## ADP/ATP translocase (LOC107946174) in Gossypium hirsutum

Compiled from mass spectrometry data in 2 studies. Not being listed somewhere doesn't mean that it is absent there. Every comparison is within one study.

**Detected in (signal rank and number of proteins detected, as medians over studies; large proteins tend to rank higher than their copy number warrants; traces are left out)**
anther	rank 140 of 3100 (1 study)
pollen	rank 92 of 810 (1 study)
mature pollen	rank 460 of 4400 (1 study)
leaf	rank 450 of 3000 (1 study)
pollen, uninucleate microspore stage	rank 750 of 4400 (1 study)
pollen, binucleate microspore stage	rank 840 of 4500 (1 study)
pollen, tetrad stage	rank 980 of 4400 (1 study)